PROCR – Endothelial protein C receptor in Homo sapiens (entries 1 to 275 of 550)

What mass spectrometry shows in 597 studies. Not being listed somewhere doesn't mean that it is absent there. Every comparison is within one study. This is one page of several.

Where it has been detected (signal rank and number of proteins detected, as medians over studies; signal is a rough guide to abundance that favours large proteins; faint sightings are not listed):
- brain endothelial cells [rank 300 of 8500 (1 study)]
- urine [rank 89 of 730 (15 studies, middle half 42 to 98)]
- kidney endothelial cells [rank 350 of 8500 (1 study)]
- lung endothelial cells [rank 440 of 8500 (1 study)]
- umbilical vein endothelial cells [rank 370 of 5600 (4 studies, 260 to 630)]
- amniotic fluid [rank 210 of 1700 (2 studies, 130 to 300)]
- liver endothelial cells [rank 470 of 8400 (1 study)]
- cardiac endothelial cells [rank 470 of 8400 (1 study)]
- endothelial colony forming cells [rank 480 of 8300 (1 study)]
- jejunal enteroids [rank 450 of 6700 (1 study)]
- blood outgrowth endothelial cells [rank 570 of 8300 (1 study)]
- H460 cells [rank 400 of 3000 (1 study)]
- brain microvascular endothelial cells [rank 530 of 4900 (5 studies, 440 to 630)]
- SW1463 cells [rank 700 of 8600 (1 study)]
- intestine [rank 410 of 2600 (1 study)]
- surgical drain fluid [rank 350 of 1700 (1 study)]
- placenta [rank 460 of 2500 (1 study)]
- coronary artery endothelial cells [rank 590 of 3900 (4 studies, 370 to 1600)]
- hair shaft [rank 220 of 440 (2 studies, 180 to 260)]
- lung microvascular endothelial cells [rank 720 of 4600 (1 study)]
- cardiac fibroblasts [rank 700 of 3900 (1 study)]
- aqueous humor [rank 410 of 1300 (2 studies, 340 to 480)]
- ECRF24 cells [rank 680 of 3300 (1 study)]
- aortic endothelial cells [rank 940 of 6100 (2 studies, 250 to 1600)]
- DU145 cells [rank 970 of 6200 (2 studies, 870 to 1100)]
- blood plasma [rank 290 of 550 (14 studies, middle half 240 to 340)]
- 143B cells [rank 860 of 4500 (1 study)]
- trophectoderm-like cells [rank 1200 of 8600 (1 study)]
- blood serum [rank 260 of 400 (3 studies, 260 to 320)]
- cultured adipocytes [rank 1000 of 6000 (1 study)]
- HMC3 cells [rank 1200 of 8100 (2 studies, 260 to 2100)]
- EA.hy926 cells [rank 1200 of 7900 (2 studies, 820 to 1600)]
- 3D intestinal model [rank 450 of 1100 (1 study)]
- drain fluid [rank 540 of 1500 (1 study)]
- synovial fluid [rank 310 of 490 (1 study)]
- PSN1 cells [rank 1400 of 8900 (1 study)]
- HUVEC [rank 1100 of 6000 (7 studies, 250 to 1700)]
- A549-ACE2 cells (Homo sapiens with Severe acute respiratory syndrome coronavirus 2) [rank 1100 of 5700 (1 study)]
- QH cells [rank 890 of 3500 (1 study)]
- meninges [rank 840 of 3100 (1 study)]
- cerebrospinal fluid [rank 450 of 870 (15 studies, middle half 410 to 510)]
- HCT-15 cells [rank 1200 of 5900 (2 studies, 280 to 2100)]
- jejunal mucosa [rank 1300 of 6400 (1 study)]
- A549-ACE2 cells (Homo sapiens with Severe acute respiratory syndrome-related coronavirus) [rank 1200 of 5700 (1 study)]
- T-REx-293 cells [rank 1500 of 8900 (1 study)]
- carotid atherosclerotic plaque [rank 1100 of 4400 (1 study)]
- NCI-H2030 cells [rank 1200 of 5000 (1 study)]
- H1299 cells [rank 1300 of 5900 (2 studies, 950 to 1600)]
- A549-ACE2 cells [rank 1300 of 5700 (1 study)]
- Panc-1 cells [rank 1400 of 7200 (4 studies, 250 to 2000)]
- dermal lymphatic endothelial cells [rank 1200 of 4600 (1 study)]
- glioma stem cells [rank 1500 of 7000 (1 study)]
- HepaRG cells [rank 830 of 2200 (3 studies, 790 to 920)]
- follicular fluid [rank 560 of 980 (1 study)]
- 3D intestinal model (Homo sapiens with Entamoeba histolytica) [rank 630 of 1200 (1 study)]
- articular chondrocytes [rank 1600 of 7200 (1 study)]
- skin organoid epidermis [rank 1500 of 7100 (1 study)]
- HEK293 Flp-In cells [rank 1700 of 8400 (1 study)]
- placenta barrier model [rank 1600 of 7000 (1 study)]
- liver sinusoidal endothelial cells [rank 1600 of 6800 (1 study)]
- HSC-6 cells [rank 1100 of 3200 (1 study)]
- DLD-1 cells [rank 1700 of 7800 (4 studies, 1700 to 5000)]
- BT40 cells [rank 1400 of 4600 (1 study)]
- ARPE-19 cells [rank 1600 of 6600 (2 studies, 900 to 2400)]
- pancreatic cancer cell lines [rank 1200 of 3500 (1 study)]
- blood [rank 640 of 950 (1 study)]
- HMEC-1 cells [rank 1200 of 3300 (1 study)]
- rectal cancer [rank 1300 of 4000 (1 study)]
- dermis [rank 1000 of 2500 (2 studies, 420 to 1700)]
- bronchoalveolar lavage fluid [rank 910 of 1900 (2 studies, 740 to 1100)]
- dermal interstitial fluid [rank 760 of 1300 (1 study)]
- brown adipocytes [rank 1200 of 3100 (1 study)]
- lymph node perfusate [rank 830 of 1500 (1 study)]
- skull [rank 1200 of 3300 (1 study)]
- H4 cells [rank 1600 of 5100 (1 study)]
- visceral adipose tissue [rank 980 of 2000 (2 studies, 910 to 1000)]
- skeletal muscle myotubes [rank 1300 of 3400 (2 studies, 590 to 2000)]
- CuFi-5 cells [rank 1300 of 3700 (1 study)]
- fibroblasts [rank 1500 of 4700 (3 studies, 1200 to 1600)]
- U-87 MG cells [rank 1600 of 5200 (4 studies, 520 to 2500)]
- ES-2 cells [rank 1500 of 4800 (1 study)]
- HT-29 cells [rank 2100 of 9100 (3 studies, 1500 to 3300)]
- OVCAR-8 cells [rank 1800 of 6000 (1 study)]
- HBLAK cells [rank 1100 of 2400 (1 study)]
- synovial fibroblasts [rank 1500 of 4100 (2 studies, 1100 to 1800)]
- adipose-derived stem cells [rank 1300 of 3100 (1 study)]
- Hs 766T cells [rank 1100 of 2400 (2 studies, 1000 to 1200)]
- MDA-MB-435 cells [rank 1000 of 2000 (1 study)]
- N/TERT-1 keratinocytes [rank 1900 of 6900 (1 study)]
- A375R cells [rank 1700 of 5600 (1 study)]
- A549 cells [rank 1900 of 6300 (20 studies, middle half 1300 to 3100)]
- anus [rank 1200 of 2600 (1 study)]
- UM-UC-3 cells [rank 1300 of 3100 (1 study)]
- HFE145 cells [rank 1200 of 2400 (1 study)]
- carotid artery [rank 1100 of 2200 (1 study)]
- lung adenocarcinoma cells [rank 2000 of 7100 (2 studies, 1900 to 2100)]
- LN-229 cells [rank 1300 of 2900 (1 study)]
- U2OS cells [rank 2000 of 6600 (11 studies, middle half 1400 to 3100)]
- HPNE cells [rank 1800 of 4900 (1 study)]
- hTERT-BJ-5ta fibroblasts [rank 1200 of 2300 (1 study)]
- HPAF-II cells [rank 1300 of 2700 (3 studies, 730 to 2100)]
- RD cells [rank 2200 of 7700 (2 studies, 1700 to 2800)]
- DKFZ-BT40 cells [rank 1900 of 5600 (1 study)]
- pericytes (Homo sapiens with Human immunodeficiency virus 1 with Severe acute respiratory syndrome coronavirus 2) [rank 2100 of 6500 (1 study)]
- hepatic stellate cells [rank 2100 of 6400 (1 study)]
- pericytes (Homo sapiens with Severe acute respiratory syndrome coronavirus 2) [rank 2100 of 6500 (1 study)]
- HEK293T cells [rank 2100 of 6400 (13 studies, middle half 1700 to 3400)]
- SUIT-2 cells [rank 1300 of 2300 (2 studies, 880 to 1600)]
- OV231 cells [rank 2200 of 7200 (1 study)]
- H1975 cells [rank 1500 of 3000 (1 study)]
- KYSE-270 cells [rank 2400 of 8300 (1 study)]
- femoral artery [rank 1600 of 3600 (1 study)]
- GP2d cells [rank 2200 of 6700 (1 study)]
- K562 cells [rank 2300 of 7300 (6 studies, 1000 to 5800)]
- iPSC-derived cardiomyocytes [rank 2200 of 6400 (2 studies)]
- KURAMOCHI cells [rank 2000 of 5100 (1 study)]
- esophagus [rank 1700 of 3800 (2 studies, 1200 to 2200)]
- bile duct [rank 1900 of 4600 (1 study)]
- glioblastoma cells [rank 2200 of 6700 (2 studies, 1300 to 3200)]
- iPSC-derived endothelial cells [rank 2300 of 6700 (1 study)]
- 1321N1 cells [rank 2900 of 11000 (1 study)]
- HT-1080 cells [rank 2000 of 5000 (5 studies, 1500 to 4600)]
- SCC-25 cells [rank 1600 of 3300 (1 study)]
- colon organoids [rank 2300 of 6800 (1 study)]
- tumor pericytes [rank 2100 of 5600 (1 study)]
- liver metastasis [rank 2400 of 7000 (1 study)]
- internal thoracic artery endothelial cells [rank 1600 of 3000 (1 study)]
- thoracic aorta [rank 2400 of 6800 (1 study)]
- muscle-tendon tissue [rank 1600 of 3000 (1 study)]
- myocardium [rank 2200 of 6000 (1 study)]
- skin [rank 2000 of 5000 (4 studies, 1100 to 2600)]
- appendix [rank 1300 of 2000 (1 study)]
- iPSC-derived macrophages [rank 2800 of 9100 (1 study)]
- podocytes [rank 1400 of 2400 (1 study)]
- MIA PaCa-2 cells [rank 2600 of 7700 (2 studies, 1500 to 3600)]
- pluripotent stem cells [rank 2200 of 5600 (1 study)]
- VM-Cub-1 cells [rank 1500 of 2400 (1 study)]
- seminal vesicle [rank 1300 of 1800 (1 study)]
- A549 cells (Homo sapiens with Human adenovirus C serotype 5) [rank 2300 of 5600 (1 study)]
- T24 cells [rank 2300 of 5700 (3 studies, 1400 to 3500)]
- SK-HEP-1 cells [rank 1800 of 3600 (1 study)]
- SUM159PT cells [rank 2200 of 5400 (2 studies, 2200 to 2300)]
- A549-hACE2 cells [rank 2500 of 6700 (1 study)]
- choroid plexus organoids [rank 2400 of 6300 (1 study)]
- OE33 cells [rank 2100 of 4600 (2 studies, 1500 to 2700)]
- trigeminal ganglion [rank 1500 of 2300 (1 study)]
- MelJuSo cells [rank 2500 of 6700 (1 study)]
- SK-OV-3 cells [rank 2200 of 4900 (1 study)]
- myospheres [rank 1500 of 2500 (1 study)]
- coronary artery smooth muscle cells [rank 1900 of 3800 (1 study)]
- skin fibroblasts [rank 2200 of 5100 (4 studies, 1300 to 3500)]
- A549 cells (Homo sapiens with Severe acute respiratory syndrome coronavirus 2) [rank 1900 of 3600 (3 studies, 1100 to 3300)]
- HUVEC-CS cells [rank 2400 of 5900 (1 study)]
- MEG-01 cells [rank 2700 of 7300 (2 studies, 580 to 4800)]
- colorectal tumor [rank 3100 of 10000 (1 study)]
- HEK293 cells [rank 2700 of 7200 (21 studies, middle half 2200 to 3300)]
- urinary bladder [rank 2100 of 4600 (1 study)]
- myotubes [rank 1600 of 2500 (1 study)]
- IMR-90 cells [rank 2700 of 7500 (1 study)]
- aortic valve [rank 2000 of 3800 (1 study)]
- cancer-associated fibroblasts [rank 2600 of 6700 (2 studies, 1400 to 3900)]
- Capan-2 cells [rank 1500 of 2200 (1 study)]
- Hs 578T cells [rank 2500 of 5800 (1 study)]
- A549-hACE2 cells (Homo sapiens with Severe acute respiratory syndrome coronavirus 2) [rank 2700 of 6700 (1 study)]
- colon goblet cells [rank 2700 of 6800 (1 study)]
- limbal epithelial stem cells [rank 2100 of 4100 (1 study)]
- HBEC3-KT cells [rank 2200 of 4600 (1 study)]
- RKO cells [rank 2200 of 4700 (8 studies, middle half 1500 to 2500)]
- microglia [rank 2800 of 7200 (1 study)]
- diffuse intrinsic pontine glioma cells [rank 2000 of 3800 (1 study)]
- HCT116 cells [rank 2500 of 6000 (19 studies, middle half 1800 to 3000)]
- paraganglioma [rank 1900 of 3500 (1 study)]
- SNU-387 cells [rank 2600 of 6300 (2 studies, 2100 to 3200)]
- PC-3 cells [rank 2700 of 6600 (8 studies, middle half 2200 to 3600)]
- alveolar type 2 epithelial cells [rank 1700 of 2600 (1 study)]
- dermal fibroblasts [rank 2500 of 5900 (5 studies, 320 to 3800)]
- HSMM-C3 cells [rank 2100 of 4100 (1 study)]
- triple-negative breast cancer cells [rank 1600 of 2300 (1 study)]
- bladder cancer cell lines [rank 2300 of 4900 (1 study)]
- adipocytes [rank 1800 of 3000 (1 study)]
- EGI-1 cells [rank 2600 of 5800 (1 study)]
- cholangiocytes [rank 2900 of 7500 (1 study)]
- AC16 cells [rank 2700 of 6500 (2 studies, 2600 to 2900)]
- left ventricle [rank 2700 of 6200 (3 studies, 1300 to 4600)]
- BxPC-3 cells [rank 2000 of 3400 (2 studies)]
- NCI-H292 cells [rank 2600 of 6000 (1 study)]
- pericytes [rank 2700 of 6500 (1 study)]
- SW48 cells [rank 2000 of 3400 (1 study)]
- pancreatic stellate cells [rank 2300 of 4200 (1 study)]
- adrenal gland [rank 2800 of 6300 (1 study)]
- SK-MEL-28 cells [rank 2900 of 7000 (2 studies, 2100 to 3800)]
- pancreatic islets [rank 2900 of 6900 (1 study)]
- RT-112 cells [rank 1800 of 2600 (1 study)]
- stem cell-derived cardiomyocyte aggregates [rank 2200 of 4000 (1 study)]
- bone marrow mesenchymal stem cells [rank 2200 of 4000 (1 study)]
- MCF10A cells [rank 3000 of 7300 (4 studies, 1500 to 3800)]
- ACHN cells [rank 2100 of 3400 (1 study)]
- glioblastoma stem cells [rank 1900 of 2900 (2 studies, 1600 to 2300)]
- induced pluripotent stem cells [rank 3100 of 7800 (9 studies, middle half 2500 to 3600)]
- mitral valve [rank 1900 of 3000 (1 study)]
- H1792 cells [rank 1900 of 2900 (1 study)]
- N/TERT keratinocytes [rank 2500 of 4700 (1 study)]
- cardiac microtissue [rank 2100 of 3300 (1 study)]
- cultured cancer cells [rank 3300 of 8300 (1 study)]
- gastric cancer cell lines [rank 3200 of 7500 (1 study)]
- endothelial cells [rank 2400 of 4300 (1 study)]
- NCI-H1975 cells [rank 2000 of 3000 (1 study)]
- colon [rank 2500 of 4600 (4 studies, 1100 to 2700)]
- GAMG cells [rank 3100 of 7000 (2 studies, 3000 to 3300)]
- AGS cells [rank 2700 of 5300 (3 studies, 2200 to 3300)]
- skull bone marrow [rank 2500 of 4300 (1 study)]
- SW1990 cells [rank 3200 of 7000 (1 study)]
- colon mucosa [rank 2600 of 4600 (2 studies, 2300 to 2800)]
- A549 cells (Homo sapiens with Influenza A virus) [rank 3200 of 7100 (2 studies, 2700 to 3700)]
- iPSC-derived cardiomyocyte differentiation culture [rank 2500 of 4400 (1 study)]
- A549 cells (Homo sapiens with Influenza B virus) [rank 2800 of 5300 (1 study)]
- HAP1 cells [rank 3200 of 7100 (4 studies, 1400 to 4600)]
- kidney [rank 2600 of 4500 (1 study)]
- RCC4 cells [rank 3100 of 6300 (1 study)]
- 3D bone model [rank 2200 of 3300 (1 study)]
- MDA-MB-231 cells [rank 2800 of 5100 (15 studies, middle half 2200 to 3300)]
- lung [rank 3000 of 5800 (3 studies, 820 to 3000)]
- QBI-293 cells [rank 3300 of 7000 (1 study)]
- A2780 cells [rank 2700 of 4900 (1 study)]
- RPE1 cells [rank 2800 of 5100 (2 studies, 2600 to 3000)]
- dental pulp stem cells [rank 2600 of 4400 (1 study)]
- oral squamous cell carcinoma [rank 2700 of 4600 (1 study)]
- epidermis of skin equivalent [rank 2400 of 3700 (1 study)]
- BJ-5ta cells [rank 3200 of 6400 (1 study)]
- organotypic epidermis [rank 3200 of 6700 (1 study)]
- OV81.2 cells [rank 3400 of 7200 (1 study)]
- Tig120 fibroblasts [rank 2300 of 3500 (1 study)]
- gingival fibroblasts (Homo sapiens with Human alphaherpesvirus 1) [rank 2900 of 5200 (1 study)]
- HFF-1 cells [rank 3400 of 7200 (2 studies, 3100 to 3700)]
- SW480 cells [rank 3600 of 7800 (2 studies, 3100 to 4100)]
- VCaP cells [rank 3200 of 6300 (2 studies, 2300 to 4100)]
- keratinocytes [rank 2600 of 4300 (3 studies, 2100 to 2900)]
- skeletal muscle [rank 2800 of 4700 (3 studies, 1300 to 3300)]
- RH36 cells [rank 2700 of 4300 (1 study)]
- A-498 cells [rank 3000 of 5300 (2 studies, 1700 to 4300)]
- HaCaT cells [rank 3900 of 9000 (2 studies, 3900 to 4000)]
- aortic smooth muscle cells [rank 3000 of 5300 (1 study)]
- DKFZ-BT66 cells [rank 3100 of 5700 (1 study)]
- TT cells [rank 3700 of 8100 (1 study)]
- intracellular in epithelial cells (Pseudomonas aeruginosa with Homo sapiens) [rank 2700 of 4200 (1 study)]
- enteroids [rank 3300 of 6300 (1 study)]
- MD55A3 cells [rank 3700 of 7700 (1 study)]
- A375 cells [rank 3400 of 6400 (6 studies, 2900 to 4000)]
- colon cancer cells [rank 3300 of 6100 (1 study)]
- SNU-C5 cells (Homo sapiens with Escherichia coli) [rank 4000 of 9100 (1 study)]
- SNU-C5 cells [rank 3800 of 8000 (1 study)]
- colorectal cancer organoids [rank 3400 of 6400 (1 study)]
- monocyte-derived macrophages [rank 3300 of 5800 (1 study)]
- Caco-2 cells (Homo sapiens with Severe acute respiratory syndrome coronavirus 2) [rank 2900 of 4500 (1 study)]
- exocrine pancreas [rank 3600 of 6700 (1 study)]
- CaOV3 cells [rank 3100 of 5000 (1 study)]
- heart left ventricle [rank 3200 of 5500 (1 study)]
- HFF-1 cells (Homo sapiens with Human betaherpesvirus 5) [rank 3100 of 5100 (1 study)]
- Caco-2 cells [rank 3000 of 4500 (1 study)]
- IGROV1 cells [rank 3200 of 5200 (1 study)]
- HCCLM3 cells [rank 3400 of 5800 (1 study)]
- SU.86.86 cells [rank 4000 of 7900 (1 study)]
- OECM-1 cells [rank 3700 of 6700 (1 study)]
- colorectal adenoma [rank 3300 of 5200 (2 studies, 3100 to 3600)]
- U251 cells [rank 3100 of 4500 (2 studies, 2500 to 3800)]
- A549 cells (Homo sapiens with Simian adenovirus Y25 with Severe acute respiratory syndrome coronavirus 2) [rank 3700 of 6400 (1 study)]
- cultured breast cell line [rank 4000 of 6900 (1 study)]
- H441 cells [rank 4200 of 7700 (2 studies, 3200 to 5300)]
- melanoma cells [rank 3800 of 6100 (2 studies, 2700 to 4800)]
- foreskin fibroblasts [rank 3700 of 6000 (2 studies, 1700 to 5800)]
- intestinal epithelial cell monolayers [rank 3600 of 5500 (1 study)]
- proximal tubular epithelial cells [rank 3900 of 6400 (1 study)]
- SCaBER cells [rank 3600 of 5400 (1 study)]
- induced hepatocytes [rank 3700 of 5900 (1 study)]
- mesenchymal stem cells [rank 4100 of 7200 (2 studies, 3900 to 4300)]